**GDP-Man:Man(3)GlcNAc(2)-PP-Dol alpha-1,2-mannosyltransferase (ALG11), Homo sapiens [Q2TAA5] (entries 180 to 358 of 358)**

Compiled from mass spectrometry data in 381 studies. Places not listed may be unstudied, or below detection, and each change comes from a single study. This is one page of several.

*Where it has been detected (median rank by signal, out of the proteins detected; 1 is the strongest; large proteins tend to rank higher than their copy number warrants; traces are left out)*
Calu-3 cells (Homo sapiens with Severe acute respiratory syndrome coronavirus 2) — #4400 of 7400 (3 studies, 4100 to 4700)
bone marrow plasma cells — #3900 of 5900 (1 study)
KM12L4a cells — #3800 of 5600 (1 study)
Huh7 cells (Homo sapiens with SARS coronavirus) — #4100 of 6500 (1 study)
Huh7 cells (Homo sapiens with MERS coronavirus) — #4200 of 6900 (1 study)
JJN-3 cells — #4700 of 8400 (1 study)
MM.1S cells — #4500 of 7600 (2 studies, 3600 to 5400)
iPSC-derived neuronal cells — #4500 of 7600 (1 study)
ARPE-19 cells — #4700 of 8300 (1 study)
Ramos cells — #4200 of 6700 (2 studies, 4000 to 4500)
OCI-Ly1 cells — #4600 of 7900 (1 study)
QBI-293 cells — #4300 of 7000 (1 study)
synovial fibroblasts — #4000 of 6000 (1 study)
CD8+ CAR-T cells — #4200 of 6400 (1 study)
PC-3 cells — #4500 of 7500 (3 studies, 4300 to 5000)
SK-MEL-28 cells — #5500 of 11000 (1 study)
neural progenitor cells — #4500 of 7500 (2 studies, 4100 to 5000)
NB4 cells — #4100 of 6000 (1 study)
breast — #4500 of 7300 (1 study)
293T cells — #4600 of 7600 (1 study)
K562 cells — #4600 of 7700 (3 studies, 4300 to 5000)
umbilical vein endothelial cells — #4100 of 6200 (2 studies, 4100 to 4200)
cervical squamous cell carcinoma cells — #4200 of 6300 (1 study)
NCI-H1568 cells — #4500 of 7200 (1 study)
293T cells (Homo sapiens with Severe acute respiratory syndrome coronavirus 2) — #4600 of 7600 (1 study)
myocardium — #4100 of 6000 (1 study)
AML cells — #4200 of 6300 (2 studies, 4000 to 4400)
colon organoids — #4600 of 7500 (1 study)
A549 cells (Homo sapiens with Simian adenovirus Y25 with Severe acute respiratory syndrome coronavirus 2) — #4300 of 6400 (1 study)
lung — #5000 of 8800 (3 studies, 2600 to 5500)
MIA PaCa-2 cells — #4500 of 7000 (3 studies, 3500 to 5100)
A375 cells — #4800 of 8100 (3 studies, 2800 to 5200)
SNU-C5 cells (Homo sapiens with Escherichia coli) — #5100 of 9100 (1 study)
kidney tubulointerstitium — #4400 of 6800 (1 study)
Caco-2 cells — #4600 of 7400 (1 study)
VCaP cells — #4600 of 7100 (1 study)
prostate cancer cells — #5000 of 8400 (2 studies, 4800 to 5100)
cerebral organoids — #4700 of 7700 (2 studies, 4700 to 4800)
U2OS cells — #4800 of 7800 (6 studies, 3300 to 5700)
SK-N-BE(2) cells — #4700 of 7600 (1 study)
Caco-2 cells (Homo sapiens with Severe acute respiratory syndrome coronavirus 2) — #4700 of 7400 (1 study)
LS1034 cells — #4800 of 7900 (1 study)
OECM-1 cells — #4500 of 6700 (1 study)
HMy2.C1R cells — #4800 of 7700 (1 study)
HAP1 cells — #4600 of 7100 (5 studies, 4200 to 5900)
OVCAR-8 cells — #4500 of 6600 (1 study)
cultured breast cell line — #4600 of 6900 (1 study)
HaCaT cells — #5200 of 9000 (2 studies, 4900 to 5600)
SNU-C5 cells — #5000 of 8000 (1 study)
OPM-2 cells — #5100 of 8100 (1 study)
MDA-MB-468 cells — #5800 of 11000 (1 study)
cultured cancer cells — #5100 of 8300 (1 study)
LP-1 cells — #5100 of 8100 (1 study)
colon goblet cells — #4700 of 6800 (1 study)
MCF7 and T47D cells — #5000 of 7400 (1 study)
WM239A cells — #4900 of 7200 (1 study)
BT-549 cells — #4800 of 7000 (1 study)
MFM223 and MDA-MB-231 cells — #4800 of 6900 (1 study)
RKO cells — #4800 of 7000 (3 studies, 4000 to 5100)
HT-1080 cells — #5400 of 8500 (2 studies, 4700 to 6000)
kidney tubular epithelial cells — #5600 of 9200 (1 study)
Jurkat cells — #5100 of 7500 (3 studies, 4900 to 5800)
pancreatic tumor — #5300 of 8200 (2 studies, 4500 to 6100)
Panc-1 cells — #5400 of 8400 (3 studies, 2700 to 5700)
A549 cells (Homo sapiens with Influenza A virus) — #5600 of 8800 (2 studies, 5400 to 5800)
Flp-In T-REx 293 cells — #5400 of 8300 (1 study)
GAMG cells — #5100 of 7400 (1 study)
SEM cells — #5400 of 8100 (1 study)
LPS141 cells — #5500 of 8200 (1 study)
NALM-6 cells — #5500 of 8100 (1 study)
1321N1 cells — #6500 of 11000 (1 study)
HEK293 Flp-In cells — #5800 of 8400 (1 study)
MDA-MB-231 cells — #6300 of 9400 (3 studies, 5200 to 6400)

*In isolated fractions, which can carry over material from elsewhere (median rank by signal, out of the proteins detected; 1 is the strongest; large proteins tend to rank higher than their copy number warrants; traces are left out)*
HEK293T cells, REEP5-positive ER membrane vesicles — #270 of 3700 (1 study)
NB-EBC1 cells, plasma membrane — #600 of 5000 (1 study)
IMR-90 cells, insoluble fraction — #1100 of 7300 (1 study)
retinal pigment epithelium, mitochondria-enriched fraction — #850 of 4100 (1 study)
metastatic melanoma tissue, extracellular vesicles — #1300 of 6000 (1 study)
SK-N-BE(2)-C cells, plasma membrane — #1300 of 4900 (1 study)
neuroblastoma xenograft, plasma membrane — #1200 of 4300 (1 study)
SK-N-AS cells, plasma membrane — #1300 of 4400 (1 study)
NBL-S cells, plasma membrane — #1400 of 4800 (1 study)

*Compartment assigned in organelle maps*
endoplasmic reticulum — Flp-In 293 cells, U2OS cells, liver, HEK293 cells, SGBS adipocytes, iNeurons

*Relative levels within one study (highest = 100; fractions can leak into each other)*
thyroid cancer cells 100, soft tissue cancer cell lines 82, stomach cancer cell lines 78, large intestine cancer cell lines 69, down to haematopoietic and lymphoid cancer cell lines 36
BT-20 cells 100, CAL-51 cells 69, HCC38 cells 68, T47D cells 62, down to MDA-MB-157 cells 39
HL-60 cells 100, ML-2 cells 51, PLB-985 cells 42, THP-1 cells 40, down to OCI-AML2 cells 14
SK-MEL-1 cells 100, G-361 cells 91, SH-4 cells 91, SK-MEL-3 cells 82, down to A375 cells 36
Caco-2 cells membranes 100, PNT2 cells membranes 45, SK-BR-3 cells membranes 31
iPSC-derived endothelial cells 100, induced pluripotent stem cells 69, HUVEC 33
adipocytes 100, stromal vascular fraction 40, white adipose tissue 36
PLC/PRF/5 cells 100, HepG2 cells 83, SNU-182 cells 72, Huh7 cells 56, down to HuH-1 cells 17
PLC/PRF/5 cells 100, HepG2 cells 83, SNU-182 cells 72, Huh7 cells 57, down to PH5CM-LTb1 cells 8
fractions of HEK293T cells: REEP5-positive ER membrane vesicles 100, microsomes 9, whole 3
fractions of HEK293T cells: SEC61b-positive ER membrane vesicles 100, microsomes 16, whole 9
fractions of MDA-MB-231 cells: blebbisomes 100, motile vesicles 85, large extracellular vesicles 62, small extracellular vesicles 38

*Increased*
human 1BR3-hTERT immortalized fibroblasts; 6 Gy irradiation (48 h) vs untreated, in PBRM1 knockout cells: 1.4× (n=2)
human 22Rv1 prostate cancer cells vs human RWPE-1 benign prostate epithelial cells; 22Rv1 prostate cancer cells vs benign RWPE-1 cells, both in MEM: 1.6× (n=3)
human A549 cells; influenza A virus infection (18 h) vs mock: 1.5× (n=3)
human A673 Ewing sarcoma cells; 3D culture vs 2D adherent culture, control shGFP cells: 1.3× (n=3)
human ASC/TERT1 adipose-derived mesenchymal stem cells carrying an empty vector; osteogenic induction for 14 days vs growth medium (day 0), mock control cells: 2.9× (n=3)
human bone marrow-derived mesenchymal stromal cells expanded in culture; adipogenic differentiation (14 days) vs undifferentiated: 2× (n=5)
cultured human cells (FamC set); Torin plus ATR inhibitor vs Torin alone: 1.5× (n=4)
cultured human cells (FamB set); Torin plus ATR inhibitor vs Torin alone: 1.5× (n=4)
human neocortex-derived neuroepithelial stem cell cultures; 120 days of differentiation vs undifferentiated stem cells: 2× (n=2)
patient-derived GNS166 glioma stem cells cultured as adherent neural stem cell cultures; 5 µM FRB44 vs untreated: 1.5× (n=4)
patient-derived GNS166 glioma stem cells cultured as adherent neural stem cell cultures; 5 µM FRB56 vs untreated: 1.5× (n=4)
human HEK293T cells; chronic heat stress 39 °C for 4 days vs 37 °C, wild type: 1.6× (n=3)
human HEK293T cells; chronic heat stress 39 °C for 4 days vs 37 °C, Hsp90α knockout: 1.6× (n=3)
human HMC3 microglial cells; Torin2 (24 h) vs DMSO: 1.6× (n=3)
human HT-1080 fibrosarcoma cells; elesclomol with CuCl2 vs vehicle (DMSO): 1.8× (n=3)
human HT29 colorectal cancer cells; PHD2 and GSTP1 double knockout vs control: 1.5× (n=3)
day-12 induced neurons derived from human H9 embryonic stem cells; ATG12 knockout vs wild type: 1.4× (n=3)
day-12 induced neurons derived from human H9 embryonic stem cells; Torin vs untreated, in quintuple ER-phagy receptor knockout: 1.6× (n=3)
human iPSC-derived cardiomyocytes; day 60 vs day 5 of maturation, wild type: 5.4× (n=3)
human KOLF2.1J iPSCs differentiated into neurons in culture; day 7 of neuronal differentiation vs undifferentiated iPSCs: 1.6× (n=5)
human Ff-I01 iPSCs differentiated into hepatocyte-like cells in 2D culture; day 4 of differentiation vs day 0 iPSCs: 2.3× (n=2)
human Ff-I01 iPSCs differentiated into hepatocyte-like cells in 2D culture; day 7 of differentiation vs day 0 iPSCs: 2.3× (n=3)
human Ff-I01 iPSCs differentiated into hepatocyte-like cells in 2D culture; day 9 of differentiation vs day 0 iPSCs: 2.1× (n=3)
human Ff-I01 iPSCs differentiated into hepatocyte-like cells in 2D culture; day 11 of differentiation vs day 0 iPSCs: 2.3× (n=3); this study has 3 more such comparisons
lysosomes isolated by Lyso-IP from human K562 CRISPRi cells (total lysosomal extract); ATP6V1E1 knockdown vs non-targeting control: 1.7× (n=3)
human LNCaP cells; compound T (48 h) vs DMSO: 1.6× (n=3)
human MCF10A cells; TGF-β1 (10 days) vs untreated: 1.4× (n=2)
human MDA-MB-231 breast cancer cells; palbociclib (7 days) vs DMSO, in serum-containing medium: 1.4× (n=2)
human MDA-MB-231 breast cancer cells; palbociclib (7 days) vs DMSO, serum-free medium for the last 24 h: 1.3× (n=3)
human MIA PaCa-2 pancreatic cancer cells; hydroxychloroquine vs water control: quantified only in HCQ (n=3)
human OMM2.5 uveal melanoma cells expressing Cas9 with a doxycycline-inducible CDS2 sgRNA; doxycycline-induced CDS2 knockout vs DMSO vehicle: 1.5× (n=3)
human pancreatic ductal adenocarcinoma cells; JWJ-01-306 (5 days) vs DMSO: 1.8× (n=3)
human ReNcell neural stem cells differentiated into neurons; day 8 vs day 0 of neuronal induction, 2D culture: 1.6× (n=2)
human ReNcell neural stem cells differentiated into neurons; day 18 vs day 0 of neuronal induction, 2D culture: 1.5× (n=2)
human ReNcell neural stem cells differentiated into neurons; day 8 vs day 0 of neuronal induction, 3D culture: 1.7× (n=2)
human ReNcell neural stem cells differentiated into neurons; day 18 vs day 0 of neuronal induction, 3D culture: 1.8× (n=2)
human SH-SY5Y neuroblastoma cells; differentiated vs undifferentiated, wild type: 1.5× (n=3)
human SH-SY5Y neuroblastoma cells; retinoic acid in 10% FBS for 6 days vs undifferentiated: 2.3× (n=3)
human SH-SY5Y neuroblastoma cells; differentiation for 10 days vs undifferentiated, wild type: 1.6× (n=3)
human SU-DHL-6 diffuse large B cell lymphoma cells; EZH2 inhibitor vs DMSO: 1.5× (n=4)
human SU-DHL-6 diffuse large B cell lymphoma cells; DOT1L inhibitor plus EZH2 inhibitor vs DMSO: 1.6× (n=4)
human SUM159 breast cancer cells; MZ1-resistant vs parental: 1.9× (n=4)
human U1 promonocytic cells latently infected with HIV-1; prostratin vs untreated: 1.4× (n=3)
human U937 promonocytic cells; DON vs untreated: 1.5× (n=3)
human U937 promonocytic cells; DON plus prostratin vs untreated: 1.6× (n=3)

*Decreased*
primary human brain astrocytes cultured from healthy cortical tissue; SARS-CoV-2 infection vs mock: 1.6× (n=3)
primary human brain astrocytes cultured from healthy cortical tissue; HIV-1 and SARS-CoV-2 co-infection vs mock: 1.4× (n=3)
primary normal human bronchial epithelial cells (NHBE) grown in culture; SARS-CoV-2 infection vs mock, both vehicle-treated: quantified only in mock vehicle (n=6)
engineered cardiac microtissues from human embryonic stem cell-derived cardiomyocytes and fibroblasts; hESC-macrophage engraftment vs no macrophages, day 3: 1.8× (n=7)
cultured human cells (FamC set); Torin vs DMSO: 1.3× (n=4)
cultured human cells (FamB set); Torin vs DMSO: 1.3× (n=4)
microdissected parenchymal regions of pancreas from pancreatic ductal adenocarcinoma patients; neoplastic parenchyma vs histologically healthy acinar parenchyma: 1.7× (n=9)
laser-microdissected epithelial cells from human fallopian tube lesions and high-grade serous carcinoma; p53 signature vs FOXJ1-negative epithelium: 1.8× (n=5)
laser-microdissected epithelial cells from human fallopian tube lesions and high-grade serous carcinoma; invasive carcinoma vs FOXJ1-negative epithelium: 2× (n=6)
human HEK293T cells; NDUFA8 knockout vs wild type: 1.6× (n=3)
human HEK293T cells; NDUFB3 knockout vs wild type: 1.8× (n=3)
human HEK293T cells; NDUFS2 knockout vs wild type: 1.6× (n=3)
human HT-29 colorectal adenocarcinoma cells; 25 µM mitragynine (24 h) vs DMSO vehicle: 1.8× (n=5)
liver tissue from patients with hepatocellular carcinoma; hepatocellular carcinoma tumor vs adjacent non-tumor tissue: 1.8× (n=124)
liver tissue of hepatocellular carcinoma patients; hepatocellular carcinoma tumor vs matched adjacent non-tumor tissue: 3× (n=8)
membrane proteins from human lung adenocarcinoma cell lines; CL1-5 cell line vs CL1-0 cell line: 2.5× (n=3)
human MCF7 breast cancer cells; long-term estrogen-deprived (LTED) vs parental, both serum-starved and unstimulated: 2.9× (n=3)
human MCF7 breast cancer cells; tamoxifen-resistant (TAMR) vs parental, both serum-starved and unstimulated: 1.7× (n=3)
human MCF7 breast cancer cells; long-term estrogen-deprived (LTED) cells in their own estrogen-free medium vs parental cells in normal medium: 2.2× (n=3)
human MCF7 breast cancer cells; tamoxifen-resistant (TAMR) cells with 4-hydroxytamoxifen vs parental cells in normal medium: 1.7× (n=3)
human MCF7 breast cancer cells; long-term estrogen deprivation vs parental regular medium: 2× (n=3)
primary human myotubes differentiated in culture from skeletal muscle myoblasts in serum-free medium; IGF1 supplementation vs none, day 5 of differentiation: 1.9× (n=4)
human WaGa Merkel cell carcinoma cells; TA shRNA knockdown vs no knockdown, both with doxycycline for 9 days: quantified only in control (n=3)

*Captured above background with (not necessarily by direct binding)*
neutravidin pull-downs of clicked probe-labeled proteins from human epithelial cancer cells; x-alk-IAA probe with UV vs DMSO vehicle: quantified only in x-alk-IAA UV (n=4)
human HEK293T cells expressing EMC3-mScarlet epitope-tag constructs; ER-tag anti-HA IP vs control-tag IP: quantified only in ER IP (n=3)
WEL028 probe streptavidin pull-downs from human HL-60 cells differentiated towards macrophages with PMA (16 nM, 48 h); WEL028 (1 µM, 48 h) probe pull-down vs DMSO vehicle, FES S700C knock-in: quantified only in S700C WEL028 (n=3)
streptavidin pull-downs from human RAMOS cells labelled in cells with an alkyne probe; probe 12 pull-down vs DMSO: quantified only in acrylamide probe 12 (n=3)
biotin-azide Neutravidin pull-downs of photo-crosslinked probe-labelled proteins from human SJSA-1 cells; OB-b3 probe (1 µM) vs null probe (20 µM): quantified only in OB-b3 probe (n=4)
streptavidin-type (NeutrAvidin) enrichment of probe-labelled proteins from human SJSA-1 cells; OB-b3 probe vs parent compound OB-b alone: quantified only in probe (n=4)

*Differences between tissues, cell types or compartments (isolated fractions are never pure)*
Homo sapiens; primary adipocytes vs stromal vascular fraction: 2.3× higher (n=7)
Homo sapiens CD4+ T cells; membrane/organelle fraction vs cytosol, resting cells: 8.2× higher (n=3)
cortical brain tissue of healthy adult humans; isolated cerebral vessels vs bulk cortical tissue: 7.6× higher (n=4)
human HEK293T cells expressing cleavable epitope-tagged REEP5; microsomes vs cell lysate: 2.4× higher (n=3)
Homo sapiens; HepG2 cells vs PH5CH hepatocytes: 2.6× higher (n=3)
Homo sapiens; HUVECs vs iPSCs: 1.9× lower (n=3)
Homo sapiens; liver sinusoidal endothelial cells vs hepatocytes: 6.2× lower (n=3)
extracellular vesicles from human MDA-MB-231 breast cancer cells; MoVes vs small EVs: 2.3× higher (n=3)
human neural stem cells; nucleus vs whole cell input: 1.6× lower (n=4)
human neural stem cells; nucleus vs cytosol: 1.8× lower (n=4)